## Peroxiredoxin prdx-2 (prdx-2) in Caenorhabditis elegans

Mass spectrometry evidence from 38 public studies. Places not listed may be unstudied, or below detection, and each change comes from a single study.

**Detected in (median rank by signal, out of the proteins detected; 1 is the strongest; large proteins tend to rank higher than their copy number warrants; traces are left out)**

  dauer larva | rank 37 of 3100 (1 study)
  whole body | rank 53 of 4900 (10 studies, middle half 44 to 84)
  embryo | rank 33 of 1900 (1 study)
  whole worm | rank 33 of 1400 (1 study)
  larva | rank 84 of 3300 (1 study)
  L4 larva | rank 100 of 3800 (2 studies, 100 to 110)
  gravid adult | rank 100 of 3400 (1 study)
  whole organism | rank 110 of 3800 (7 studies, 50 to 190)
  gonad | rank 130 of 2500 (1 study)
  adult worm | rank 120 of 2100 (1 study)
  intestine | rank 140 of 2100 (1 study)
  young adult | rank 180 of 3000 (4 studies, 110 to 840)
  whole animal | rank 210 of 4300 (5 studies, 78 to 360)
  germline | rank 110 of 720 (1 study)

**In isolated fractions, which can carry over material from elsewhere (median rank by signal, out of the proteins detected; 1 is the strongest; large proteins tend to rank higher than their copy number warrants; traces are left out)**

  whole-animal lysate, soluble fraction | rank 29 of 4000 (1 study)
  whole animal, insoluble fraction | rank 120 of 3900 (1 study)
  L4 larva, mitochondria | rank 160 of 5900 (1 study)
  whole animal, polysomes | rank 200 of 2900 (1 study)
  larva, soluble fraction | rank 110 of 790 (1 study)
  whole-animal lysate, insoluble fraction | rank 490 of 2700 (1 study)

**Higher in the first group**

  whole adult C. elegans worms | day 5 vs day 1 of adulthood, wild type | 1.6-fold (n=4)

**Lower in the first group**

  single whole adult Caenorhabditis elegans worms | adult day 10 vs adult day 5 | 1.6-fold (n=10)
  insoluble protein aggregates from Caenorhabditis elegans | day 6 vs day 0, wild type | 1.6-fold (n=3)

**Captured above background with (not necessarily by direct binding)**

  immunoprecipitates from embryonic extract of Caenorhabditis elegans expressing GFP-tagged SNA-1 | GFP-SNA-1 anti-GFP pull-down vs control beads | 7.6-fold (n=3)
  anti-GFP pull-downs from adult Caenorhabditis elegans | ATG-18::GFP pull-down in wild-type vs N2 without GFP | 5.6-fold (n=3)

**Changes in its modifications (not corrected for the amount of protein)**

  K9 ubiquitination (diGly remnant on lysine) (A0A0K3AUJ9): whole day-5 adult Caenorhabditis elegans worms | rpn-6 RNAi vs empty-vector RNAi | 1.8-fold lower (n=3)